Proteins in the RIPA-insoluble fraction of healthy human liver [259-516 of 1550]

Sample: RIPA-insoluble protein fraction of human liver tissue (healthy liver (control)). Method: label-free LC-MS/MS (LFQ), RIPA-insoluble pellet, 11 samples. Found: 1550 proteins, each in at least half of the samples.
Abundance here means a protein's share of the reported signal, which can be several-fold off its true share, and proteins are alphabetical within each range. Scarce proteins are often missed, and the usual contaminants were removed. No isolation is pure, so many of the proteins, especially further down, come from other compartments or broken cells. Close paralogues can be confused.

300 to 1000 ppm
gene	description	usual location
ACADS	Short-chain specific acyl-CoA dehydrogenase, mitochondrial	mitochondrion
ACOT13	Acyl-coenzyme A thioesterase 13	cytoplasm and cytosol
ACSL1	Long-chain-fatty-acid--CoA ligase 1	mitochondrion and peroxisome
ACTN3	Alpha-actinin-3	
AK4	Adenylate kinase 4, mitochondrial	mitochondrion
ALDOA	Fructose-bisphosphate aldolase A	cytoplasm and myofibril
ANXA6	Annexin A6	cytoplasm and melanosome
ASPDH	Aspartate dehydrogenase domain-containing protein	
ATP5F1C	ATP synthase F(1) complex subunit gamma, mitochondrial	mitochondrion
BDH1	D-beta-hydroxybutyrate dehydrogenase, mitochondrial	mitochondrion
C3	Complement C3	secreted and cell surface
CA2	Carbonic anhydrase 2	cytoplasm and cell membrane
CAPZA1	F-actin-capping protein subunit alpha-1	cytoplasm and cytoskeleton
CDH2	Cadherin-2	cell membrane and sarcolemma
CLTA	Clathrin light chain A	cytoplasmic vesicle membrane and membrane
CMPK1	UMP-CMP kinase	nucleus and cytoplasm
COL5A1	Collagen alpha-1(V) chain	secreted and extracellular space
CRYZ	Quinone oxidoreductase	cytoplasm
CSRP1	Cysteine and glycine-rich protein 1	nucleus
CYP27A1	Sterol 26-hydroxylase, mitochondrial	mitochondrion
DBT	Lipoamide acyltransferase component of branched-chain alpha-keto acid dehydrogenase complex, mitochondrial	mitochondrion
DECR1	2,4-dienoyl-CoA reductase [(3E)-enoyl-CoA-producing], mitochondrial	mitochondrion
DPT	Dermatopontin	secreted and extracellular space
DPYS	Dihydropyrimidinase	
EFTUD2	116 kDa U5 small nuclear ribonucleoprotein component	nucleus
ERLIN1	Erlin-1	endoplasmic reticulum
ERLIN2	Erlin-2	endoplasmic reticulum
FASN	Fatty acid synthase	cytoplasm and melanosome
FLNA	Filamin-A	cytoplasm and cell cortex
FMO5	Flavin-containing monooxygenase 5	microsome membrane and endoplasmic reticulum
GLYAT	Glycine N-acyltransferase	mitochondrion
GOT2	Aspartate aminotransferase, mitochondrial	mitochondrion and cell membrane
GSTO1	Glutathione S-transferase omega-1	cytoplasm and cytosol
HADHA	Trifunctional enzyme subunit alpha, mitochondrial	mitochondrion
HDLBP	Vigilin	cytoplasm and nucleus
HNRNPD	Heterogeneous nuclear ribonucleoprotein D0	nucleus and cytoplasm
HSD17B4	Peroxisomal multifunctional enzyme type 2	peroxisome
HSP90AA1	Heat shock protein HSP 90-alpha	nucleus and cytoplasm
IGHA1	Immunoglobulin heavy constant alpha 1	secreted and cell membrane
LDHB	L-lactate dehydrogenase B chain	cytoplasm and mitochondrion
MAIP1	m-AAA protease-interacting protein 1, mitochondrial	mitochondrion
MAT2A	S-adenosylmethionine synthase isoform type-2	
MDH2	Malate dehydrogenase, mitochondrial	mitochondrion
MT1H/MT1HL1	Metallothionein-1H	
MYO18A	Unconventional myosin-XVIIIa	Golgi and cytoplasm
NNT	NAD(P) transhydrogenase, mitochondrial	mitochondrion
NONO	Non-POU domain-containing octamer-binding protein	nucleus and nucleolus
NPM1	Nucleophosmin	nucleus and nucleolus
PARK7	Parkinson disease protein 7	cell membrane and cytoplasm
PDIA6	Protein disulfide-isomerase A6	endoplasmic reticulum and cell membrane
PGAM1	Phosphoglycerate mutase 1	
PHB2	Prohibitin-2	mitochondrion and cytoplasm
PLG	Plasminogen	secreted
PSMA5	Proteasome subunit alpha type-5	cytoplasm and nucleus
PTMS	Parathymosin	
RPL14	Large ribosomal subunit protein eL14	cytoplasm
RPL17	Large ribosomal subunit protein uL22	cytoplasm
RPL19	Large ribosomal subunit protein eL19	cytoplasm
RPL23	Large ribosomal subunit protein uL14	cytoplasm
RPL7A	Large ribosomal subunit protein eL8	cytoplasm
RPS16	Small ribosomal subunit protein uS9	cytoplasm and nucleus
RPS27	Small ribosomal subunit protein eS27	cytoplasm and nucleus
RPS27L	Ribosomal protein eS27-like	
RPS28	Small ribosomal subunit protein eS28	cytoplasm and cytosol
RPS3	Small ribosomal subunit protein uS3	cytoplasm and nucleus
RPS6	Small ribosomal subunit protein eS6	cytoplasm and nucleus
RRBP1	Ribosome-binding protein 1	endoplasmic reticulum
SEC13	Protein SEC13 homolog	cytoplasmic vesicle and copii-coated vesicle membrane
SFPQ	Splicing factor, proline- and glutamine-rich	nucleus and cytoplasm
SHMT2	Serine hydroxymethyltransferase, mitochondrial	mitochondrion and cytoplasm
SLC25A3	Solute carrier family 25 member 3	mitochondrion
SLC2A2	Solute carrier family 2, facilitated glucose transporter member 2	cell membrane
SPATS2L	SPATS2-like protein	cytoplasm and nucleus
SPTBN2	Spectrin beta chain, non-erythrocytic 2	cytoplasm and cytoskeleton
SRSF4	Serine/arginine-rich splicing factor 4	nucleus
SRSF6	Serine/arginine-rich splicing factor 6	nucleus
SRSF7	Serine/arginine-rich splicing factor 7	nucleus and cytoplasm
STBD1	Starch-binding domain-containing protein 1	preautophagosomal structure membrane and endoplasmic reticulum
SUCLG2	Succinate--CoA ligase [GDP-forming] subunit beta, mitochondrial	mitochondrion
SULT2A1	Sulfotransferase 2A1	cytoplasm
TST	Thiosulfate sulfurtransferase	mitochondrion
UGT2B4	UDP-glucuronosyltransferase 2B4	endoplasmic reticulum
WDR1	WD repeat-containing protein 1	cytoplasm and cytoskeleton
YWHAB	14-3-3 protein beta/alpha	cytoplasm and melanosome
YWHAE	14-3-3 protein epsilon	nucleus and cytoplasm
YWHAG	14-3-3 protein gamma	cytoplasm and cytosol
YWHAZ	14-3-3 protein zeta/delta	cytoplasm and melanosome

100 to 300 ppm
gene	protein name	usual location
ACACA	Acetyl-CoA carboxylase 1	cytoplasm and cytosol
ACADM	Medium-chain specific acyl-CoA dehydrogenase, mitochondrial	mitochondrion
ACAP1	Arf-GAP with coiled-coil, ANK repeat and PH domain-containing protein 1	recycling endosome membrane
ACOT1	Acyl-coenzyme A thioesterase 1	cytoplasm and cytosol
ACOX1	Peroxisomal acyl-coenzyme A oxidase 1	peroxisome
ACOX2	Peroxisomal acyl-coenzyme A oxidase 2	peroxisome
ADH5	Alcohol dehydrogenase class-3	cytoplasm
AIFM1	Apoptosis-inducing factor 1, mitochondrial	mitochondrion and cytoplasm
AKR1A1	Aldo-keto reductase family 1 member A1	cytoplasm and cytosol
ALAD	Delta-aminolevulinic acid dehydratase	cytoplasm and cytosol
ALDH6A1	Methylmalonate-semialdehyde/malonate-semialdehyde dehydrogenase [acylating], mitochondrial	mitochondrion
AMDHD1	Probable imidazolonepropionase	
AOX1	Aldehyde oxidase	cytoplasm
APCS	Serum amyloid P-component	secreted
ARF4	ADP-ribosylation factor 4	Golgi and membrane
BAAT	Bile acid-CoA:amino acid N-acyltransferase	cytoplasm and cytosol
BPHL	Serine hydrolase BPHL	mitochondrion
CALM3/CALM2/CALM1	Calmodulin-3	cytoplasm and cytoskeleton
CAPZB	F-actin-capping protein subunit beta	cytoplasm and cytoskeleton
CBS	Cystathionine beta-synthase	cytoplasm and nucleus
CGNL1	Cingulin-like protein 1	cell junction and tight junction
CKM	Creatine kinase M-type	cytoplasm
CLTC	Clathrin heavy chain 1	cytoplasmic vesicle membrane and membrane
CMBL	Carboxymethylenebutenolidase homolog	cytoplasm and cytosol
CNDP2	Cytosolic non-specific dipeptidase	cytoplasm
CNP	2',3'-cyclic-nucleotide 3'-phosphodiesterase	membrane and melanosome
COL4A1	Collagen alpha-1(IV) chain	secreted and extracellular space
COL5A2	Collagen alpha-2(V) chain	secreted and extracellular space
COL6A1	Collagen alpha-1(VI) chain	secreted and extracellular space
COL6A2	Collagen alpha-2(VI) chain	secreted and extracellular space
CTNND1	Catenin delta-1	cell junction and adherens junction
CTSG	Cathepsin G	cell membrane and cytoplasmic granule
CTSZ	Cathepsin Z	lysosome
CYP2A6/CYP2A7/CYP2A13	Cytochrome P450 2A6	endoplasmic reticulum and microsome membrane
DDX3X	ATP-dependent RNA helicase DDX3X	cell membrane and nucleus
DDX3Y	ATP-dependent RNA helicase DDX3Y	cytoplasm and nucleus
DHRS1	Dehydrogenase/reductase SDR family member 1	endoplasmic reticulum
DHRS4/DHRS4L2	Dehydrogenase/reductase SDR family member 4	peroxisome and nucleus
DNAJA2	DnaJ homolog subfamily A member 2	membrane
DSG2	Desmoglein-2	cell membrane and cell junction
DSP	Desmoplakin	cell junction and desmosome
ECI2	Enoyl-CoA delta isomerase 2	mitochondrion and peroxisome
EEF1G	Elongation factor 1-gamma	
EIF4H	Eukaryotic translation initiation factor 4H	cytoplasm and perinuclear region
EMILIN1	EMILIN-1	secreted and extracellular space
EPB41	Protein 4.1	cytoplasm and cytoskeleton
EPPK1	Epiplakin	cytoplasm and cytoskeleton
ETFDH	Electron transfer flavoprotein-ubiquinone oxidoreductase, mitochondrial	mitochondrion
EWSR1	RNA-binding protein EWS	nucleus and cytoplasm
FAH	Fumarylacetoacetase	
FH	Fumarate hydratase, mitochondrial	mitochondrion and cytoplasm
FLII	Protein flightless-1 homolog	nucleus and cytoplasm
FLNC	Filamin-C	cytoplasm and membrane
FUBP3	Far upstream element-binding protein 3	nucleus
GLDC	Glycine dehydrogenase (decarboxylating), mitochondrial	mitochondrion
GNB2	Guanine nucleotide-binding protein G(I)/G(S)/G(T) subunit beta-2	cytoplasm and perinuclear region
GOT1	Aspartate aminotransferase, cytoplasmic	cytoplasm
GRHPR	Glyoxylate reductase/hydroxypyruvate reductase	
GSTK1	Glutathione S-transferase kappa 1	peroxisome
GYS2	Glycogen [starch] synthase, liver	
HAO1	2-Hydroxyacid oxidase 1	peroxisome
HIBADH	3-hydroxyisobutyrate dehydrogenase, mitochondrial	mitochondrion
HINT2	Adenosine 5'-monophosphoramidase HINT2	mitochondrion
HMGCL	Hydroxymethylglutaryl-CoA lyase, mitochondrial	mitochondrion and peroxisome
HNRNPC	Heterogeneous nuclear ribonucleoproteins C1/C2	nucleus
HNRNPK	Heterogeneous nuclear ribonucleoprotein K	cytoplasm and nucleus
HNRNPU	Heterogeneous nuclear ribonucleoprotein U	nucleus and chromosome
HOGA1	4-hydroxy-2-oxoglutarate aldolase, mitochondrial	mitochondrion
HPD	4-hydroxyphenylpyruvate dioxygenase	cytoplasm and endoplasmic reticulum
HSD17B8	(3R)-3-hydroxyacyl-CoA dehydrogenase	mitochondrion
HSDL2	Hydroxysteroid dehydrogenase-like protein 2	peroxisome and mitochondrion
IARS2	Isoleucine--tRNA ligase, mitochondrial	mitochondrion
IMPDH2	Inosine-5'-monophosphate dehydrogenase 2	cytoplasm and nucleus
ITGB1	Integrin beta-1	cell membrane and cell projection
IVD	Isovaleryl-CoA dehydrogenase, mitochondrial	mitochondrion
KHSRP	Far upstream element-binding protein 2	nucleus and cytoplasm
LASP1	LIM and SH3 domain protein 1	cytoplasm and cell cortex
LDHD	Probable D-lactate dehydrogenase, mitochondrial	mitochondrion
LGALS4	Galectin-4	
LMAN1	Protein ERGIC-53	endoplasmic reticulum and Golgi
LMO7	LIM domain only protein 7	
LRPPRC	Leucine-rich PPR motif-containing protein, mitochondrial	mitochondrion and nucleus
LYZ	Lysozyme C	secreted
MPST	3-mercaptopyruvate sulfurtransferase	cytoplasm and mitochondrion
MT-CO2	Cytochrome c oxidase subunit 2	mitochondrion
MTTP	Microsomal triglyceride transfer protein large subunit	endoplasmic reticulum and Golgi
MYH1	Myosin-1	cytoplasm and myofibril
MYH4	Myosin-4	cytoplasm and myofibril
MYH7	Myosin-7	cytoplasm and myofibril
MYH8	Myosin-8	cytoplasm and myofibril
MYO1B	Unconventional myosin-Ib	
NADK2	NAD kinase 2, mitochondrial	mitochondrion
NCL	Nucleolin	nucleus and nucleolus
NME2	Nucleoside diphosphate kinase B	cytoplasm and cell projection
OGN	Mimecan	secreted and extracellular space
OTC	Ornithine transcarbamylase, mitochondrial	mitochondrion
P0DOX2	Immunoglobulin alpha-2 heavy chain	secreted and cell membrane
PALM3	Paralemmin-3	cytoplasm and cell membrane
PBLD	Phenazine biosynthesis-like domain-containing protein	
PDIA4	Protein disulfide-isomerase A4	endoplasmic reticulum and melanosome
PDLIM5	PDZ and LIM domain protein 5	postsynaptic density and presynapse
PECR	Peroxisomal trans-2-enoyl-CoA reductase	peroxisome
PHB1	Prohibitin 1	mitochondrion and nucleus
PKM	Pyruvate kinase PKM	cytoplasm and nucleus
PKP2	Plakophilin-2	nucleus and cell junction
PON1	Serum paraoxonase/arylesterase 1	secreted and extracellular space
PPIB	Peptidyl-prolyl cis-trans isomerase B	virion and endoplasmic reticulum
PPL	Periplakin	cell junction and desmosome
PRDX3	Thioredoxin-dependent peroxide reductase, mitochondrial	mitochondrion and cytoplasm
PRDX5	Peroxiredoxin-5, mitochondrial	mitochondrion and cytoplasm
PRKAA1	5'-AMP-activated protein kinase catalytic subunit alpha-1	cytoplasm and nucleus
PTGR1	Prostaglandin reductase 1	cytoplasm
PYGL	Glycogen phosphorylase, liver form	cytoplasm and cytosol
PYGM	Glycogen phosphorylase, muscle form	
RACK1	Small ribosomal subunit protein RACK1	cell membrane and cytoplasm
RAP1B/RAP1BL	Ras-related protein Rap-1b	cell membrane and cytoplasm
RBM14	RNA-binding protein 14	nucleus and nucleolus
RDX	Radixin	cell membrane and cytoplasm
RPL11	Large ribosomal subunit protein uL5	nucleus and nucleolus
RPL15	Large ribosomal subunit protein eL15	cytoplasm
RPL18	Large ribosomal subunit protein eL18	cytoplasm and cytosol
RPL24	Large ribosomal subunit protein eL24	cytoplasm
RPL26	Large ribosomal subunit protein uL24	cytoplasm
RPL26L1	Ribosomal protein uL24-like	
RPL27	Large ribosomal subunit protein eL27	cytoplasm and cytosol
RPL30	Large ribosomal subunit protein eL30	cytoplasm
RPL34	Large ribosomal subunit protein eL34	cytoplasm and cytosol
RPL36AL	Ribosomal protein eL42-like	cytoplasm
RPL37A	Large ribosomal subunit protein eL43	cytoplasm
RPL8	Large ribosomal subunit protein uL2	cytoplasm
RPN1	Dolichyl-diphosphooligosaccharide--protein glycosyltransferase subunit 1	endoplasmic reticulum and melanosome
RPN2	Dolichyl-diphosphooligosaccharide--protein glycosyltransferase subunit 2	endoplasmic reticulum
RPS2	Small ribosomal subunit protein uS5	cytoplasm and nucleus
RPS23	Small ribosomal subunit protein uS12	cytoplasm and cytosol
RPS25	Small ribosomal subunit protein eS25	cytoplasm
RPS26/RPS26P11	Small ribosomal subunit protein eS26	cytoplasm and cytosol
RPS3A	Small ribosomal subunit protein eS1	cytoplasm and nucleus
RPS4X	Small ribosomal subunit protein eS4, X isoform	cytoplasm and nucleus
RPS7	Small ribosomal subunit protein eS7	cytoplasm and cytoskeleton
RPSA	Small ribosomal subunit protein uS2	cell membrane and cytoplasm
S100A8	Protein S100-A8	secreted and cytoplasm
SDHA	Succinate dehydrogenase [ubiquinone] flavoprotein subunit, mitochondrial	mitochondrion
SEC23A	Protein transport protein Sec23A	cytoplasmic vesicle and copii-coated vesicle membrane
SEC23B	Protein transport protein Sec23B	cytoplasmic vesicle and copii-coated vesicle membrane
SERPINA1	Alpha-1-antitrypsin	secreted and endoplasmic reticulum
SH3BGRL3	SH3 domain-binding glutamic acid-rich-like protein 3	cytoplasm and cytosol
SLC25A5	ADP/ATP translocase 2	mitochondrion and membrane
SLC25A6	ADP/ATP translocase 3	mitochondrion and membrane
SND1	Staphylococcal nuclease domain-containing protein 1	cytoplasm and nucleus
SNRPD2	Small nuclear ribonucleoprotein Sm D2	cytoplasm and cytosol
SOD2	Superoxide dismutase [Mn], mitochondrial	mitochondrion
SRSF1	Serine/arginine-rich splicing factor 1	cytoplasm and nucleus
SRSF5	Serine/arginine-rich splicing factor 5	nucleus
TINAGL1	Tubulointerstitial nephritis antigen-like	secreted
TLN1	Talin-1	cell projection and ruffle membrane
TMOD2	Tropomodulin-2	cytoplasm and cytoskeleton
TMSB4X	Thymosin beta-4	cytoplasm and cytoskeleton
TMT1B	Thiol S-methyltransferase TMT1B	endoplasmic reticulum and lipid droplet
TRA2B	Transformer-2 protein homolog beta	nucleus
TXNDC5	Thioredoxin domain-containing protein 5	endoplasmic reticulum
UGDH	UDP-glucose 6-dehydrogenase	
UGT2B15	UDP-glucuronosyltransferase 2B15	endoplasmic reticulum
UPB1	Beta-ureidopropionase	cytoplasm
UQCRC1	Cytochrome b-c1 complex subunit 1, mitochondrial	mitochondrion
UQCRC2	Cytochrome b-c1 complex subunit 2, mitochondrial	mitochondrion
USP5	Ubiquitin carboxyl-terminal hydrolase 5	cytoplasm and stress granule
VCP	Transitional endoplasmic reticulum ATPase	cytoplasm and cytosol
VDAC1	Non-selective voltage-gated ion channel VDAC1	mitochondrion and cell membrane
VDAC2	Non-selective voltage-gated ion channel VDAC2	mitochondrion and membrane
YWHAH	14-3-3 protein eta	
YWHAQ	14-3-3 protein theta	cytoplasm